Bordetella pertussis BP2909, Protease TldD

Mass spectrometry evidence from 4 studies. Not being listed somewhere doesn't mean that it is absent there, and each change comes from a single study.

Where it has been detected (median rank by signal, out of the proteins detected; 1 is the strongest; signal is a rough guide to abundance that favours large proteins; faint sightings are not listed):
- cultured cells; no. 370 of 1500 (4 studies, 170 to 500)

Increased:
- Bordetella pertussis Tohama I cultured in Steiner-Scholte medium; hfq deletion vs wild type, both in iron-depleted medium: 2.6× (n=4)
- Bordetella pertussis Tohama I cultured in Steiner-Scholte medium; iron-depleted vs iron-replete medium, hfq mutant: 3.5× (n=4)